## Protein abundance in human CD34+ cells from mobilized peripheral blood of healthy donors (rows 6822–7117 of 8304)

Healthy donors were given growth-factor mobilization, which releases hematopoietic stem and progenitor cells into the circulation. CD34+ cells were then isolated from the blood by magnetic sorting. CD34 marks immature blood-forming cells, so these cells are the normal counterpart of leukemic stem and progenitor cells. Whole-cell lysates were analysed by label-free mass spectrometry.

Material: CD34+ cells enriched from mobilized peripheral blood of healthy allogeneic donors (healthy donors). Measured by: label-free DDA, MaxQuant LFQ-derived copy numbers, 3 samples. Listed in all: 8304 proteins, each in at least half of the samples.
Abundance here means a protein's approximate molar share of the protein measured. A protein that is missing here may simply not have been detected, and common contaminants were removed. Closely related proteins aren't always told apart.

Ataxin-7-like protein 3 (ATXN7L3)  0.079 ppm
C1GALT1-specific chaperone 1 (C1GALT1C1)  0.079 ppm
Bridge-like lipid transfer protein family member 3A (BLTP3A)  0.079 ppm
Tumor suppressor candidate gene 1 protein (TUSC1)  0.079 ppm, seen in 2 of 3
StAR-related lipid transfer protein 3 (STARD3)  0.079 ppm
Protein Hook homolog 2 (HOOK2)  0.079 ppm
Ras and Rab interactor-like protein (RINL)  0.079 ppm
DNA polymerase zeta catalytic subunit (REV3L)  0.079 ppm
Leukocyte immunoglobulin-like receptor subfamily A member 5 (LILRA5)  0.079 ppm, seen in 2 of 3
Prothrombin (F2)  0.079 ppm, seen in 2 of 3
Centrosomal protein POC5 (POC5)  0.079 ppm
Thymocyte selection-associated high mobility group box protein TOX (TOX)  0.079 ppm
E3 ubiquitin-protein ligase AMFR (AMFR)  0.079 ppm
Polycomb group RING finger protein 6 (PCGF6)  0.078 ppm
Kelch-like protein 6 (KLHL6)  0.078 ppm
NADP-dependent malic enzyme (ME1)  0.078 ppm, seen in 2 of 3
Inositol-trisphosphate 3-kinase B (ITPKB)  0.078 ppm
Plexin-D1 (PLXND1)  0.078 ppm
All-trans-retinol 13,14-reductase (RETSAT)  0.078 ppm
Cytospin-A (SPECC1L)  0.078 ppm
Protein kinase C and casein kinase substrate in neurons protein 1 (PACSIN1)  0.078 ppm, seen in 2 of 3
Membrane-bound glycerophospholipid O-acyltransferase 1 (MBOAT1)  0.078 ppm
T-cell surface glycoprotein CD3 delta chain (CD3D)  0.078 ppm, seen in 2 of 3
Beta-galactosidase-1-like protein (GLB1L)  0.078 ppm
Solute carrier family 35 member F6 (SLC35F6)  0.078 ppm
Terminal nucleotidyltransferase 4B (TENT4B)  0.078 ppm
Lysine-rich coiled-coil protein 1 (KRCC1)  0.078 ppm, seen in 2 of 3
Protein N-terminal asparagine amidohydrolase (NTAN1)  0.078 ppm
Meiosis-specific nuclear structural protein 1 (MNS1)  0.078 ppm, seen in 2 of 3
Disintegrin and metalloproteinase domain-containing protein 17 (ADAM17)  0.078 ppm
RecQ-like DNA helicase BLM (BLM)  0.077 ppm
Zinc finger FYVE domain-containing protein 26 (ZFYVE26)  0.077 ppm
Diphthine methyltransferase (DPH7)  0.077 ppm
Protein O-mannose kinase (POMK)  0.077 ppm
Rab-3A-interacting protein (RAB3IP)  0.077 ppm
KICSTOR complex protein kaptin (KPTN)  0.077 ppm
Zinc finger protein 132 (ZNF132)  0.077 ppm
Arginine-hydroxylase NDUFAF5, mitochondrial (NDUFAF5)  0.077 ppm
BRD4-interacting chromatin-remodeling complex-associated protein (BICRA)  0.077 ppm
RNA-binding protein Nova-2 (NOVA2)  0.077 ppm, seen in 2 of 3
Cytokine receptor common subunit gamma (IL2RG)  0.077 ppm
Mediator of RNA polymerase II transcription subunit 26 (MED26)  0.077 ppm
Nebulette (NEBL)  0.077 ppm
ADP-ribosylation factor-like protein 5B (ARL5B)  0.077 ppm
ATP-dependent DNA helicase DDX11 (DDX11)  0.077 ppm
ORM1-like protein 1 (ORMDL1)  0.076 ppm
Centrosomal protein of 55 kDa (CEP55)  0.076 ppm
Forkhead box protein J2 (FOXJ2)  0.076 ppm
Ribonuclease H1 (RNASEH1)  0.076 ppm
Calcineurin-binding protein cabin-1 (CABIN1)  0.076 ppm
Centromere protein L (CENPL)  0.076 ppm
Molybdate-anion transporter (MFSD5)  0.076 ppm
Ubiquitin carboxyl-terminal hydrolase 38 (USP38)  0.076 ppm
F-BAR domain only protein 2 (FCHO2)  0.076 ppm
Non-receptor tyrosine-protein kinase TYK2 (TYK2)  0.076 ppm
Chondroitin sulfate synthase 1 (CHSY1)  0.075 ppm
Protein EOLA1 (EOLA1/EOLA2)  0.075 ppm
Syntaxin-binding protein 4 (STXBP4)  0.075 ppm
Bridge-like lipid transfer protein family member 2 (BLTP2)  0.075 ppm
Fasciculation and elongation protein zeta-2 (FEZ2)  0.075 ppm
tRNA methyltransferase 10 homolog A (TRMT10A)  0.075 ppm
Sentrin-specific protease 1 (SENP1)  0.075 ppm
Protein Jade-3 (JADE3)  0.075 ppm
Serine racemase (SRR)  0.075 ppm, seen in 2 of 3
Protein capicua homolog (CIC)  0.075 ppm
Serine/threonine-protein kinase D1 (PRKD1)  0.074 ppm
Alkaline phosphatase, tissue-nonspecific isozyme (ALPL)  0.074 ppm, seen in 2 of 3
Kinetochore protein NDC80 homolog (NDC80)  0.074 ppm
Multivesicular body subunit 12B (MVB12B)  0.074 ppm, seen in 2 of 3
Protein FAM50B (FAM50B)  0.074 ppm
F-box/LRR-repeat protein 19 (FBXL19)  0.073 ppm
Sodium-dependent phosphate transporter 2 (SLC20A2)  0.073 ppm
Iron-responsive element-binding protein 2 (IREB2)  0.073 ppm
Tumor necrosis factor receptor superfamily member 5 (CD40)  0.073 ppm, seen in 2 of 3
Serine/threonine-protein kinase TAO2 (TAOK2)  0.073 ppm
1-phosphatidylinositol 4,5-bisphosphate phosphodiesterase beta-1 (PLCB1)  0.073 ppm
tRNA (34-2'-O)-methyltransferase regulator WDR6 (WDR6)  0.073 ppm
Properdin (CFP)  0.073 ppm
Chromodomain Y-like protein 2 (CDYL2)  0.073 ppm
Zinc finger protein 64 (ZFP64)  0.073 ppm
Zinc finger protein 324A (ZNF324)  0.073 ppm, seen in 2 of 3
Autophagy-related protein 101 (ATG101)  0.073 ppm, seen in 2 of 3
Nuclear receptor subfamily 1 group D member 2 (NR1D2)  0.073 ppm, seen in 2 of 3
TRAF-interacting protein with FHA domain-containing protein A (TIFA)  0.073 ppm
Toll-like receptor 1 (TLR1)  0.073 ppm
Box C/D snoRNA protein 1 (ZNHIT6)  0.072 ppm
Stromelysin-1 (MMP3)  0.072 ppm, seen in 2 of 3
Coiled-coil domain-containing protein 106 (CCDC106)  0.072 ppm, seen in 2 of 3
Intraflagellar transport protein 43 homolog (IFT43)  0.072 ppm
AF4/FMR2 family member 4 (AFF4)  0.072 ppm
Gamma-tubulin complex component 5 (TUBGCP5)  0.072 ppm
Zinc transporter ZIP3 (SLC39A3)  0.072 ppm, seen in 2 of 3
Sorting nexin-29 (SNX29)  0.072 ppm
Zinc phosphodiesterase ELAC protein 1 (ELAC1)  0.072 ppm
Proton-coupled zinc antiporter SLC30A1 (SLC30A1)  0.072 ppm
Peptidyl-prolyl cis-trans isomerase FKBP9 (FKBP9)  0.072 ppm
Zinc finger transcription factor Trps1 (TRPS1)  0.072 ppm
Telomerase protein component 1 (TEP1)  0.072 ppm
Mitogen-activated protein kinase-binding protein 1 (MAPKBP1)  0.072 ppm
1-acyl-sn-glycerol-3-phosphate acyltransferase delta (AGPAT4)  0.071 ppm
RNA-binding motif protein, X-linked-like-2 (RBMXL2)  0.071 ppm, seen in 2 of 3
Spermatogenesis-associated serine-rich protein 2 (SPATS2)  0.071 ppm
NEDD4-binding protein 2 (N4BP2)  0.071 ppm
Zinc finger protein 397 (ZNF397)  0.071 ppm
Glycerol-3-phosphate acyltransferase 4 (GPAT4)  0.071 ppm
Multimerin-2 (MMRN2)  0.071 ppm, seen in 2 of 3
GPI ethanolamine phosphate transferase 3, catalytic subunit (PIGO)  0.071 ppm
Zinc finger protein 3 (ZNF3)  0.071 ppm
Proenkephalin-B (PDYN)  0.071 ppm, seen in 2 of 3
Dynein axonemal heavy chain 5 (DNAH5)  0.071 ppm
Centromere protein O (CENPO)  0.07 ppm
Transcription termination factor 3, mitochondrial (MTERF3)  0.07 ppm
Male-enhanced antigen 1 (MEA1)  0.07 ppm, seen in 2 of 3
tRNA dimethylallyltransferase (TRIT1)  0.07 ppm
Serine/threonine-protein kinase RIO3 (RIOK3)  0.07 ppm
Jerky protein homolog-like (JRKL)  0.07 ppm, seen in 2 of 3
PCNA-interacting partner (PARPBP)  0.07 ppm, seen in 2 of 3
LIM domain only protein 7 (LMO7)  0.07 ppm
Tensin-1 (TNS1)  0.07 ppm, seen in 2 of 3
Host cell factor 2 (HCFC2)  0.07 ppm
Junctional adhesion molecule C (JAM3)  0.07 ppm
Protein zyg-11 homolog B (ZYG11B)  0.07 ppm
NADPH-dependent diflavin oxidoreductase 1 (NDOR1)  0.07 ppm
Protein artemis (DCLRE1C)  0.069 ppm
Centromere protein T (CENPT)  0.069 ppm
Methylcytosine dioxygenase TET2 (TET2)  0.069 ppm, seen in 2 of 3
Transmembrane protein 143 (TMEM143)  0.069 ppm
Metallophosphoesterase MPPED2 (MPPED2)  0.069 ppm
Proline-rich protein 14 (PRR14)  0.069 ppm
Palmitoyltransferase ZDHHC3 (ZDHHC3)  0.069 ppm
DNA dC->dU-editing enzyme APOBEC-3D (APOBEC3D)  0.069 ppm
T-cell immunomodulatory protein (ITFG1)  0.069 ppm
Phosphatidylinositol 3-kinase regulatory subunit beta (PIK3R2)  0.069 ppm
SET domain-containing protein 9 (SETD9)  0.069 ppm
GPI-N-acetylgalactosamine transferase PGAP4 (PGAP4)  0.069 ppm
Structure-specific endonuclease subunit MUS81 (MUS81)  0.069 ppm
Chromodomain-helicase-DNA-binding protein 7 (CHD7)  0.069 ppm
Deubiquitinase MYSM1 (MYSM1)  0.069 ppm
Homeobox protein TGIF1 (TGIF1)  0.069 ppm
B-cell differentiation antigen CD72 (CD72)  0.068 ppm
Heat shock 70 kDa protein 1-like (HSPA1L)  0.068 ppm
Solute carrier family 25 member 44 (SLC25A44)  0.068 ppm
Hydroxymethylglutaryl-CoA synthase, mitochondrial (HMGCS2)  0.068 ppm
F-box only protein 34 (FBXO34)  0.068 ppm, seen in 2 of 3
GDP-fucose transporter 1 (SLC35C1)  0.068 ppm
Zinc finger protein 865 (ZNF865)  0.068 ppm
Bromodomain and PHD finger-containing protein 3 (BRPF3)  0.068 ppm
N-acetylglucosamine-1-phosphotransferase subunit gamma (GNPTG)  0.068 ppm
Tigger transposable element-derived protein 2 (TIGD2)  0.067 ppm
TOM1-like protein 1 (TOM1L1)  0.067 ppm
Rab proteins geranylgeranyltransferase component A 1 (CHM)  0.067 ppm
PR domain-containing protein 11 (PRDM11)  0.067 ppm
EEF1A lysine methyltransferase 1 (EEF1AKMT1)  0.067 ppm, seen in 2 of 3
Phospholipid-transporting ATPase IH (ATP11A)  0.067 ppm
Lysosomal thioesterase PPT2 (PPT2)  0.066 ppm, seen in 2 of 3
Fermitin family homolog 2 (FERMT2)  0.066 ppm
E3 ubiquitin-protein ligase SMURF2 (SMURF2)  0.066 ppm
Probable RNA-binding protein 18 (RBM18)  0.066 ppm
Guanine nucleotide exchange factor VAV2 (VAV2)  0.066 ppm
Prolyl endopeptidase-like (PREPL)  0.066 ppm
Intraflagellar transport protein 56 (IFT56)  0.065 ppm
DNA helicase MCM9 (MCM9)  0.065 ppm, seen in 2 of 3
F-box only protein 30 (FBXO30)  0.065 ppm
Alpha-(1,3)-fucosyltransferase 4 (FUT4)  0.065 ppm
Centrobin (CNTROB)  0.065 ppm
Macrophage-expressed gene 1 protein (MPEG1)  0.065 ppm, seen in 2 of 3
Dystonin (DST)  0.065 ppm
Bromodomain adjacent to zinc finger domain protein 2B (BAZ2B)  0.065 ppm
Bridging integrator 3 (BIN3)  0.064 ppm
Spindle and centriole-associated protein 1 (SPICE1)  0.064 ppm
Enoyl-CoA hydratase domain-containing protein 2, mitochondrial (ECHDC2)  0.064 ppm, seen in 2 of 3
Polypeptide N-acetylgalactosaminyltransferase 4 (GALNT4)  0.064 ppm
DnaJ homolog subfamily B member 14 (DNAJB14)  0.064 ppm
Centriole and centriolar satellite protein OFD1 (OFD1)  0.064 ppm
Ubiquitin-conjugating enzyme E2 E2 (UBE2E2)  0.064 ppm
Phospholipase D1 (PLD1)  0.064 ppm, seen in 2 of 3
TBC1 domain family member 22B (TBC1D22B)  0.064 ppm
Uncharacterized bromodomain-containing protein 10 (BRD10)  0.064 ppm, seen in 2 of 3
Dual specificity protein phosphatase 19 (DUSP19)  0.064 ppm
Unconventional myosin-Ia (MYO1A)  0.064 ppm
Transport and Golgi organization protein 6 homolog (TANGO6)  0.064 ppm
Centromere protein N (CENPN)  0.064 ppm
DNA-binding protein inhibitor ID-1 (ID1)  0.064 ppm, seen in 2 of 3
Cytoplasmic dynein 2 heavy chain 1 (DYNC2H1)  0.064 ppm
Major facilitator superfamily domain-containing protein 6 (MFSD6)  0.064 ppm
Kinesin-like protein KIF11 (KIF11)  0.063 ppm
Transmembrane protein 234 (TMEM234)  0.063 ppm
Zinc finger protein 652 (ZNF652)  0.063 ppm, seen in 2 of 3
Histidine protein methyltransferase 1 homolog (METTL18)  0.063 ppm, seen in 2 of 3
Opioid growth factor receptor-like protein 1 (OGFRL1)  0.063 ppm
Zinc finger protein 771 (ZNF771)  0.063 ppm
WD repeat-containing protein WRAP73 (WRAP73)  0.063 ppm
Ubiquitin carboxyl-terminal hydrolase 12 (USP12)  0.063 ppm
Muskelin (MKLN1)  0.063 ppm
Lethal(3)malignant brain tumor-like protein 4 (L3MBTL4)  0.063 ppm
5-taurinomethyluridine-[tRNA] synthase subunit MTO1, mitochondrial (MTO1)  0.063 ppm
Spatacsin (SPG11)  0.062 ppm
Sperm-associated antigen 17 (SPAG17)  0.062 ppm
OX-2 membrane glycoprotein (CD200)  0.062 ppm
Protein argonaute-4 (AGO4)  0.062 ppm
FYVE, RhoGEF and PH domain-containing protein 4 (FGD4)  0.062 ppm
MAP7 domain-containing protein 2 (MAP7D2)  0.062 ppm, seen in 2 of 3
Coiled-coil domain-containing protein 9B (CCDC9B)  0.062 ppm
Complement C1r subcomponent-like protein (C1RL)  0.062 ppm, seen in 2 of 3
CMP-N-acetylneuraminate-beta-galactosamide-alpha-2,3-sialyltransferase 1 (ST3GAL1)  0.062 ppm
PWWP domain-containing protein 2B (PWWP2B)  0.062 ppm
Transcription factor SOX-8 (SOX8)  0.062 ppm
Ribosomal protein S6 kinase alpha-6 (RPS6KA6)  0.062 ppm, seen in 2 of 3
Zinc finger protein 696 (ZNF696)  0.062 ppm
Coenzyme Q-binding protein COQ10 homolog B, mitochondrial (COQ10B)  0.062 ppm
DCN1-like protein 4 (DCUN1D4)  0.062 ppm
Alpha-tubulin N-acetyltransferase 1 (ATAT1)  0.061 ppm
Numb-like protein (NUMBL)  0.061 ppm
Protein TOPAZ1 (TOPAZ1)  0.061 ppm, seen in 2 of 3
Nuclear prelamin A recognition factor (NARF)  0.061 ppm
Roquin-1 (RC3H1)  0.061 ppm
Palmitoyltransferase ZDHHC20 (ZDHHC20)  0.061 ppm, seen in 2 of 3
Adenylosuccinate synthetase isozyme 1 (ADSS1)  0.061 ppm
Interleukin-10 receptor subunit beta (IL10RB)  0.061 ppm
Phosphorylase b kinase regulatory subunit alpha, skeletal muscle isoform (PHKA1)  0.061 ppm
1-phosphatidylinositol 4,5-bisphosphate phosphodiesterase delta-1 (PLCD1)  0.061 ppm
Probable C-mannosyltransferase DPY19L4 (DPY19L4)  0.061 ppm
Ankyrin repeat domain-containing protein 30B (ANKRD30B)  0.061 ppm, seen in 2 of 3
E3 ubiquitin-protein ligase ZNRF2 (ZNRF2)  0.061 ppm, seen in 2 of 3
Phytanoyl-CoA dioxygenase, peroxisomal (PHYH)  0.061 ppm, seen in 2 of 3
Transcription termination factor 1 (TTF1)  0.061 ppm
Zinc finger protein 92 homolog (ZFP92)  0.061 ppm
Membrane-bound glycerophospholipid O-acyltransferase 2 (MBOAT2)  0.06 ppm
E3 ubiquitin-protein ligase TRIM32 (TRIM32)  0.06 ppm
Probable inactive tRNA-specific adenosine deaminase-like protein 3 (ADAT3)  0.06 ppm
Choline kinase alpha (CHKA)  0.06 ppm, seen in 2 of 3
DDB1- and CUL4-associated factor 6 (DCAF6)  0.06 ppm
Protein Spindly (SPDL1)  0.06 ppm, seen in 2 of 3
AP-4 complex subunit epsilon-1 (AP4E1)  0.06 ppm
Syntaxin-binding protein 1 (STXBP1)  0.06 ppm, seen in 2 of 3
Zinc finger protein 516 (ZNF516)  0.06 ppm
Polyunsaturated fatty acid lipoxygenase ALOX12 (ALOX12)  0.06 ppm, seen in 2 of 3
H/ACA ribonucleoprotein complex non-core subunit NAF1 (NAF1)  0.06 ppm
MPN domain-containing protein (MPND)  0.06 ppm, seen in 2 of 3
BTB/POZ domain-containing adapter for CUL3-mediated RhoA degradation protein 3 (KCTD10)  0.06 ppm
Scavenger receptor class B member 1 (SCARB1)  0.06 ppm
Protein CLEC16A (CLEC16A)  0.06 ppm
Lysosomal-trafficking regulator (LYST)  0.06 ppm
Kelch-like protein 9 (KLHL9)  0.06 ppm
Lysosomal cobalamin transporter ABCD4 (ABCD4)  0.059 ppm
Guanine nucleotide exchange protein SMCR8 (SMCR8)  0.059 ppm
Ankyrin repeat and IBR domain-containing protein 1 (ANKIB1)  0.059 ppm, seen in 2 of 3
Proline and serine-rich protein 2 (PROSER2)  0.059 ppm
Nck-associated protein 5-like (NCKAP5L)  0.059 ppm
Poly(rC)-binding protein 3 (PCBP3)  0.059 ppm, seen in 2 of 3
Alpha/beta hydrolase domain-containing protein 17A (ABHD17A)  0.059 ppm
3'-5' RNA nuclease TATDN2 (TATDN2)  0.059 ppm
Ketohexokinase (KHK)  0.059 ppm, seen in 2 of 3
Peroxisomal acyl-coenzyme A oxidase 2 (ACOX2)  0.059 ppm
Sphingosine-1-phosphate phosphatase 1 (SGPP1)  0.059 ppm, seen in 2 of 3
Vezatin (VEZT)  0.059 ppm
Acyl-CoA (8-3)-desaturase (FADS1)  0.059 ppm
Flavin-containing monooxygenase 5 (FMO5)  0.059 ppm, seen in 2 of 3
Probable ATP-dependent RNA helicase DHX34 (DHX34)  0.059 ppm
Tubulin epsilon and delta complex protein 1 (TEDC1)  0.059 ppm
Protein-lysine N-methyltransferase SMYD4 (SMYD4)  0.059 ppm
snRNA-activating protein complex subunit 3 (SNAPC3)  0.059 ppm
Polycomb protein SCMH1 (SCMH1)  0.058 ppm
Calmodulin-regulated spectrin-associated protein 1 (CAMSAP1)  0.058 ppm
Histidine-rich glycoprotein (HRG)  0.058 ppm
P-selectin (SELP)  0.058 ppm, seen in 2 of 3
Dynein regulatory complex subunit 2 (CCDC65)  0.058 ppm
Peroxisome assembly protein 12 (PEX12)  0.058 ppm
Putative Polycomb group protein ASXL2 (ASXL2)  0.058 ppm
Integral membrane protein GPR180 (GPR180)  0.058 ppm
Centriolar coiled-coil protein of 110 kDa (CCP110)  0.058 ppm
Spermatogenesis-associated protein 33 (SPATA33)  0.057 ppm
Endosome-associated-trafficking regulator 1 (ENTR1)  0.057 ppm
Glutathione hydrolase 1 proenzyme (GGT1)  0.057 ppm, seen in 2 of 3
Piwi-like protein 1 (PIWIL1)  0.057 ppm, seen in 2 of 3
KICSTOR subunit 2 (KICS2)  0.057 ppm, seen in 2 of 3
DNA-directed DNA/RNA polymerase mu (POLM)  0.057 ppm
Nuclear factor of activated T-cells 5 (NFAT5)  0.057 ppm
Transmembrane and ubiquitin-like domain-containing protein 2 (TMUB2)  0.057 ppm
Protein phosphatase Slingshot homolog 2 (SSH2)  0.057 ppm
DNA-binding protein SMUBP-2 (IGHMBP2)  0.057 ppm
PPP2R1A-PPP2R2A-interacting phosphatase regulator 1 (PABIR1)  0.057 ppm, seen in 2 of 3
Tetratricopeptide repeat protein 21B (TTC21B)  0.057 ppm
C-C chemokine receptor type 1 (CCR1)  0.057 ppm
Synaptotagmin-4 (SYT4)  0.056 ppm
Zinc finger and SCAN domain-containing protein 31 (ZSCAN31)  0.056 ppm, seen in 2 of 3
WD repeat-containing protein 47 (WDR47)  0.056 ppm
Unconventional myosin-IXa (MYO9A)  0.056 ppm
Regulator of G-protein signaling 3 (RGS3)  0.056 ppm
Protein O-linked-mannose beta-1,4-N-acetylglucosaminyltransferase 2 (POMGNT2)  0.056 ppm
Kinesin-like protein KIF20B (KIF20B)  0.056 ppm
Kinesin-associated protein 3 (KIFAP3)  0.056 ppm
Sphingomyelin phosphodiesterase (SMPD1)  0.056 ppm
Poly [ADP-ribose] polymerase 2 (PARP2)  0.056 ppm
NFX1-type zinc finger-containing protein 1 (ZNFX1)  0.056 ppm
SH3 domain and tetratricopeptide repeat-containing protein 1 (SH3TC1)  0.056 ppm